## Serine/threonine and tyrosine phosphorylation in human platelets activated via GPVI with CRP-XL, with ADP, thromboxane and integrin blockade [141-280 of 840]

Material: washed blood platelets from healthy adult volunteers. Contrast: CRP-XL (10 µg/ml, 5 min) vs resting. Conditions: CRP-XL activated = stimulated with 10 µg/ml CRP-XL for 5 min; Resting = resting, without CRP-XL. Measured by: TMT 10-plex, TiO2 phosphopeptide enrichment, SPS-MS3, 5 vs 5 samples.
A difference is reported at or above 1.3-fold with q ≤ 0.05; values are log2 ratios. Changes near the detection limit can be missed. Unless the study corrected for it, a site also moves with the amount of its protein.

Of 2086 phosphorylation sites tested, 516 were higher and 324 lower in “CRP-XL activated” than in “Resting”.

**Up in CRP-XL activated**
PROSER2 S215 (Proline and serine-rich protein 2) [Q86WR7]	+2.0, 5/5 agree, q=0.05
NEXN S218 (Nexilin) [Q0ZGT2]	+2.0, 5/5 agree, q=0.0003
TMSB4X T23 (Thymosin beta-4) [P62328]	+2.0, 5/5 agree, q=4e-05
FHOD1 S510 (FH1/FH2 domain-containing protein 1) [Q9Y613]	+2.0, 5/5 agree, q=0.0001
NHERF1 S280 (Na(+)/H(+) exchange regulatory cofactor NHE-RF1) [O14745]	+2.0, 5/5 agree, q=6e-05
MAP3K5 S1240 (Mitogen-activated protein kinase kinase kinase 5) [Q99683]	+2.0, 5/5 agree, q=5e-05
KIAA1191 Y33 (Putative monooxygenase p33MONOX) [Q96A73]	+1.9, 5/5 agree, q=4e-05
PRKCD S302 (Protein kinase C delta type) [Q05655]	+1.9, 5/5 agree, q=4e-05
MACF1 S1376 (Microtubule-actin cross-linking factor 1, isoforms 1/2/3/4/5) [Q9UPN3]	+1.9, 5/5 agree, q=0.003
JAK3 S17 (Tyrosine-protein kinase JAK3) [P52333]	+1.9, 5/5 agree, q=7e-05
PRKCD S306 (Protein kinase C delta type) [Q05655]	+1.9, 5/5 agree, q=3e-05
STAT1 S727 (Signal transducer and activator of transcription 1-alpha/beta) [P42224]	+1.9, 5/5 agree, q=6e-05
PLEC T4030 (Plectin) [Q15149]	+1.9, 5/5 agree, q=0.003
SH3PXD2A S795 (SH3 and PX domain-containing protein 2A) [Q5TCZ1]	+1.9, 5/5 agree, q=0.0002
VASP S322 (Vasodilator-stimulated phosphoprotein) [P50552]	+1.9, 5/5 agree, q=4e-05
ITPKB S43 (Inositol-trisphosphate 3-kinase B) [P27987]	+1.9, 5/5 agree, q=0.0002
SSH1 S583 (Protein phosphatase Slingshot homolog 1) [Q8WYL5]	+1.9, 5/5 agree, q=0.0001
TOM1L2 S160 (TOM1-like protein 2) [Q6ZVM7]	+1.9, 5/5 agree, q=9e-05
SMIM1 S22 (Small integral membrane protein 1) [B2RUZ4]	+1.9, 5/5 agree, q=2e-05
MAPK14 Y182 (Mitogen-activated protein kinase 14) [Q16539]	+1.8, 5/5 agree, q=1e-05
GRIPAP1 S318 (GRIP1-associated protein 1) [Q4V328]	+1.8, 5/5 agree, q=0.0003
LIMA1 S365 (LIM domain and actin-binding protein 1) [Q9UHB6]	+1.8, 5/5 agree, q=6e-05
LIMD1 S423 (LIM domain-containing protein 1) [Q9UGP4]	+1.8, 5/5 agree, q=4e-05
F2RL3 S382 (Proteinase-activated receptor 4) [Q96RI0]	+1.8, 5/5 agree, q=1e-05
DOK1 S269 (Docking protein 1) [Q99704]	+1.8, 5/5 agree, q=0.0002
VCL S579 (Vinculin) [P18206]	+1.8, 5/5 agree, q=0.0004
MICAL1 S1057 ([F-actin]-monooxygenase MICAL1) [Q8TDZ2]	+1.8, 5/5 agree, q=0.0001
TBC1D22B S116 (TBC1 domain family member 22B) [Q9NU19]	+1.8, 5/5 agree, q=8e-05
UBA6 S36 (Ubiquitin-like modifier-activating enzyme 6) [A0AVT1]	+1.8, 5/5 agree, q=7e-05
CTIF S328 (CBP80/20-dependent translation initiation factor) [O43310]	+1.8, 5/5 agree, q=0.0001
PTPN12 S435 (Tyrosine-protein phosphatase non-receptor type 12) [Q05209]	+1.7, 5/5 agree, q=4e-05
CASKIN2 S471 (Caskin-2) [Q8WXE0]	+1.7, 5/5 agree, q=7e-05
DEF6 S590 (Differentially expressed in FDCP 6 homolog) [Q9H4E7]	+1.7, 5/5 agree, q=7e-05
CFAP418 S96 (Cilia- and flagella-associated protein 418) [Q96NL8]	+1.7, 5/5 agree, q=0.0001
BTK Y551 (Tyrosine-protein kinase BTK) [Q06187]	+1.7, 5/5 agree, q=7e-05
PROSER2 S43 (Proline and serine-rich protein 2) [Q86WR7]	+1.7, 5/5 agree, q=9e-05
OPTN S342 (Optineurin) [Q96CV9]	+1.7, 5/5 agree, q=0.0003
STX6 S152 (Syntaxin-6) [O43752]	+1.7, 5/5 agree, q=0.0001
STMN1 S16 (Stathmin) [P16949]	+1.7, 5/5 agree, q=0.0004
UBE4B S31 (Ubiquitin conjugation factor E4 B) [O95155]	+1.7, 5/5 agree, q=0.0002
SYNRG S473 (Synergin gamma) [Q9UMZ2]	+1.7, 5/5 agree, q=9e-05
SLC9A1 S726 (Sodium/hydrogen exchanger 1) [P19634]	+1.7, 5/5 agree, q=0.0003
SYK Y352 (Tyrosine-protein kinase SYK) [P43405]	+1.7, 5/5 agree, q=0.0002
KLC4 S566 (Kinesin light chain 4) [Q9NSK0]	+1.7, 5/5 agree, q=0.007
SOS1 S1134 (Son of sevenless homolog 1) [Q07889]	+1.7, 5/5 agree, q=0.0002
CDK17 S173 (Cyclin-dependent kinase 17) [Q00537]	+1.7, 5/5 agree, q=4e-05
CD226 S290 (CD226 antigen) [Q15762]	+1.7, 5/5 agree, q=0.0001
SEC22B S137 (Vesicle-trafficking protein SEC22b) [O75396]	+1.7, 5/5 agree, q=0.002
PRKCD S304 (Protein kinase C delta type) [Q05655]	+1.7, 5/5 agree, q=7e-05
IQGAP2 S1356 (Ras GTPase-activating-like protein IQGAP2) [Q13576]	+1.7, 5/5 agree, q=4e-05
DYNC1LI1 S510 (Cytoplasmic dynein 1 light intermediate chain 1) [Q9Y6G9]	+1.7, 5/5 agree, q=2e-05
CLIC1 T155 (Chloride intracellular channel protein 1) [O00299]	+1.7, 5/5 agree, q=8e-05
RASA3 S809 (Ras GTPase-activating protein 3) [Q14644]	+1.6, 5/5 agree, q=7e-05
TBC1D1 S503 (TBC1 domain family member 1) [Q86TI0]	+1.6, 5/5 agree, q=0.0001
CLDN5 T207 (Claudin-5) [O00501]	+1.6, 5/5 agree, q=6e-05
IRAG1 S657 (Inositol 1,4,5-triphosphate receptor associated 1) [Q9Y6F6]	+1.6, 5/5 agree, q=0.001
TOM1 S461 (Target of Myb1 membrane trafficking protein) [O60784]	+1.6, 5/5 agree, q=0.0001
SPRY2 S138 (Protein sprouty homolog 2) [O43597]	+1.6, 5/5 agree, q=0.0003
ZC3HAV1 S387 (Zinc finger CCCH-type antiviral protein 1) [Q7Z2W4]	+1.6, 5/5 agree, q=0.0001
SLC9A9 T615 (Sodium/hydrogen exchanger 9) [Q8IVB4]	+1.6, 5/5 agree, q=7e-05
PIK3R6 S313 (Phosphoinositide 3-kinase regulatory subunit 6) [Q5UE93]	+1.6, 5/5 agree, q=0.0002
DENND4A S1015 (C-myc promoter-binding protein) [Q7Z401]	+1.6, 5/5 agree, q=0.0001
TTC39B S120 (Tetratricopeptide repeat protein 39B) [Q5VTQ0]	+1.6, 5/5 agree, q=4e-05
SCAMP3 S32 (Secretory carrier-associated membrane protein 3) [O14828]	+1.6, 5/5 agree, q=0.0001
ZNF185 S602 (Zinc finger protein 185) [O15231]	+1.6, 5/5 agree, q=0.0001
CCM2 S393 (Cerebral cavernous malformations 2 protein) [Q9BSQ5]	+1.6, 5/5 agree, q=0.02
CDC42BPA Y1544 (Serine/threonine-protein kinase MRCK alpha) [Q5VT25]	+1.6, 5/5 agree, q=0.001
KIDINS220 S882 (Kinase D-interacting substrate of 220 kDa) [Q9ULH0]	+1.5, 5/5 agree, q=0.0002
SRC S69 (Proto-oncogene tyrosine-protein kinase Src) [P12931]	+1.5, 5/5 agree, q=4e-05
DYNC1LI1 S516 (Cytoplasmic dynein 1 light intermediate chain 1) [Q9Y6G9]	+1.5, 5/5 agree, q=0.005

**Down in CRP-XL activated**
RIC1 T992 (Guanine nucleotide exchange factor subunit RIC1) [Q4ADV7]	-0.9, 5/5 agree, q=0.003
MPP1 S243 (55 kDa erythrocyte membrane protein) [Q00013]	-0.9, 5/5 agree, q=0.006
IRAG1 S320 (Inositol 1,4,5-triphosphate receptor associated 1) [Q9Y6F6]	-0.9, 4/5 agree, q=0.03
ITPKB S440 (Inositol-trisphosphate 3-kinase B) [P27987]	-0.9, 5/5 agree, q=0.0004
NFATC2 S856 (Nuclear factor of activated T-cells, cytoplasmic 2) [Q13469]	-0.9, 5/5 agree, q=0.007
C2CD5 S657 (C2 domain-containing protein 5) [Q86YS7]	-0.9, 5/5 agree, q=0.002
CNOT4 S324 (CCR4-NOT transcription complex subunit 4) [O95628]	-0.9, 5/5 agree, q=0.002
PPFIA1 S1174 (Liprin-alpha-1) [Q13136]	-0.9, 5/5 agree, q=0.0003
EXOC1 S472 (Exocyst complex component 1) [Q9NV70]	-0.9, 5/5 agree, q=0.0003
PLEC S4626 (Plectin) [Q15149]	-0.9, 5/5 agree, q=0.01
ANKS1A S647 (Ankyrin repeat and SAM domain-containing protein 1A) [Q92625]	-0.9, 5/5 agree, q=7e-05
SCARF1 S753 (Scavenger receptor class F member 1) [Q14162]	-0.9, 5/5 agree, q=9e-05
AKAP13 S1929 (A-kinase anchor protein 13) [Q12802]	-0.9, 5/5 agree, q=0.0005
EIF5B S113 (Eukaryotic translation initiation factor 5B) [O60841]	-0.9, 5/5 agree, q=0.0002
PSD4 S488 (PH and SEC7 domain-containing protein 4) [Q8NDX1]	-0.9, 5/5 agree, q=0.04
MTMR10 S769 (Myotubularin-related protein 10) [Q9NXD2]	-0.9, 5/5 agree, q=0.002
CFL1 S156 (Cofilin-1) [P23528]	-0.9, 5/5 agree, q=0.004
CARMIL1 T916 (F-actin-uncapping protein LRRC16A) [Q5VZK9]	-0.8, 4/5 agree, q=0.04
DPYSL2 T514 (Dihydropyrimidinase-related protein 2) [Q16555]	-0.8, 5/5 agree, q=0.0008
REPS1 S174 (RalBP1-associated Eps domain-containing protein 1) [Q96D71]	-0.8, 5/5 agree, q=0.0005
SMCR8 S498 (Guanine nucleotide exchange protein SMCR8) [Q8TEV9]	-0.8, 5/5 agree, q=0.002
DMTN S16 (Dematin) [Q08495]	-0.8, 5/5 agree, q=0.0003
PHACTR4 S342 (Phosphatase and actin regulator 4) [Q8IZ21]	-0.8, 5/5 agree, q=0.0004
RICTOR Y1386 (Rapamycin-insensitive companion of mTOR) [Q6R327]	-0.8, 5/5 agree, q=0.0002
LRRFIP2 S320 (Leucine-rich repeat flightless-interacting protein 2) [Q9Y608]	-0.8, 5/5 agree, q=0.003
STARD13 S389 (StAR-related lipid transfer protein 13) [Q9Y3M8]	-0.8, 5/5 agree, q=0.0005
PCBP2 S188 (Poly(rC)-binding protein 2) [Q15366]	-0.8, 5/5 agree, q=0.0002
FRMD4B S662 (FERM domain-containing protein 4B) [Q9Y2L6]	-0.8, 5/5 agree, q=9e-05
VCPIP1 T770 (Deubiquitinating protein VCPIP1) [Q96JH7]	-0.8, 5/5 agree, q=0.0009
STK10 S438 (Serine/threonine-protein kinase 10) [O94804]	-0.8, 5/5 agree, q=0.002
BIN2 T446 (Bridging integrator 2) [Q9UBW5]	-0.8, 5/5 agree, q=9e-05
ARHGEF12 S22 (Rho guanine nucleotide exchange factor 12) [Q9NZN5]	-0.8, 5/5 agree, q=0.004
TSC22D4 S215 (TSC22 domain family protein 4) [Q9Y3Q8]	-0.8, 5/5 agree, q=0.0002
MINK1 S777 (Misshapen-like kinase 1) [Q8N4C8]	-0.8, 5/5 agree, q=0.01
TJP2 S461 (Tight junction protein 2) [Q9UDY2]	-0.8, 5/5 agree, q=0.0002
GP1BB S191 (Platelet glycoprotein Ib beta chain) [P13224]	-0.8, 5/5 agree, q=6e-05
LIMA1 S374 (LIM domain and actin-binding protein 1) [Q9UHB6]	-0.8, 5/5 agree, q=8e-05
OSTF1 S213 (Osteoclast-stimulating factor 1) [Q92882]	-0.7, 5/5 agree, q=0.0001
TBC1D10B S658 (TBC1 domain family member 10B) [Q4KMP7]	-0.7, 4/5 agree, q=0.04
ADD1 S586 (Alpha-adducin) [P35611]	-0.7, 5/5 agree, q=0.0002
P2RY1 S352 (P2Y purinoceptor 1) [P47900]	-0.7, 5/5 agree, q=0.006
EIF4G3 S495 (Eukaryotic translation initiation factor 4 gamma 3) [O43432]	-0.7, 5/5 agree, q=6e-05
MAP4K1 S377 (Mitogen-activated protein kinase kinase kinase kinase 1) [Q92918]	-0.7, 5/5 agree, q=0.003
SH3PXD2A S420 (SH3 and PX domain-containing protein 2A) [Q5TCZ1]	-0.7, 5/5 agree, q=0.0001
NOS1AP S371 (Carboxyl-terminal PDZ ligand of neuronal nitric oxide synthase protein) [O75052]	-0.7, 5/5 agree, q=0.002
RHBDF2 S325 (Inactive rhomboid protein 2) [Q6PJF5]	-0.7, 5/5 agree, q=0.001
SLAIN2 S433 (SLAIN motif-containing protein 2) [Q9P270]	-0.7, 5/5 agree, q=0.0001
ERICH1 S254 (Glutamate-rich protein 1) [Q86X53]	-0.7, 5/5 agree, q=0.01
RPTOR S859 (Regulatory-associated protein of mTOR) [Q8N122]	-0.7, 5/5 agree, q=0.0001
LSM14A S183 (Protein LSM14 homolog A) [Q8ND56]	-0.7, 5/5 agree, q=0.0004
STK24 S315 (Serine/threonine-protein kinase 24) [Q9Y6E0]	-0.7, 5/5 agree, q=0.009
C2orf88 S24 (Small membrane A-kinase anchor protein) [Q9BSF0]	-0.7, 5/5 agree, q=0.005
ARHGEF2 S174 (Rho guanine nucleotide exchange factor 2) [Q92974]	-0.7, 5/5 agree, q=0.0002
DYNC1LI2 S407 (Cytoplasmic dynein 1 light intermediate chain 2) [O43237]	-0.7, 5/5 agree, q=0.001
PTPN12 T635 (Tyrosine-protein phosphatase non-receptor type 12) [Q05209]	-0.7, 5/5 agree, q=0.009
RTN1 S352 (Reticulon-1) [Q16799]	-0.7, 4/5 agree, q=0.02
STIM2 S522 (Stromal interaction molecule 2) [Q9P246]	-0.7, 5/5 agree, q=0.0007
TNIK T581 (TRAF2 and NCK-interacting protein kinase) [Q9UKE5]	-0.7, 5/5 agree, q=0.01
ASAP1 S1027 (Arf-GAP with SH3 domain, ANK repeat and PH domain-containing protein 1) [Q9ULH1]	-0.7, 5/5 agree, q=0.0003
TTC7B T655 (Tetratricopeptide repeat protein 7B) [Q86TV6]	-0.7, 5/5 agree, q=0.02
PATL1 S177 (Protein PAT1 homolog 1) [Q86TB9]	-0.7, 5/5 agree, q=8e-05
DENND4A S1404 (C-myc promoter-binding protein) [Q7Z401]	-0.7, 5/5 agree, q=0.0002
RICTOR S1591 (Rapamycin-insensitive companion of mTOR) [Q6R327]	-0.7, 5/5 agree, q=0.001
SPECC1 S55 (Cytospin-B) [Q5M775]	-0.7, 5/5 agree, q=0.0006
SVIL S245 (Supervillin) [O95425]	-0.7, 5/5 agree, q=0.0002
PHACTR2 T25 (Phosphatase and actin regulator 2) [O75167]	-0.7, 5/5 agree, q=0.0006
SLAIN2 S431 (SLAIN motif-containing protein 2) [Q9P270]	-0.7, 5/5 agree, q=0.0001
PHACTR2 S237 (Phosphatase and actin regulator 2) [O75167]	-0.7, 5/5 agree, q=0.0008
DCP1A S525 (mRNA-decapping enzyme 1A) [Q9NPI6]	-0.7, 5/5 agree, q=0.002
ARHGEF2 S151 (Rho guanine nucleotide exchange factor 2) [Q92974]	-0.7, 5/5 agree, q=0.002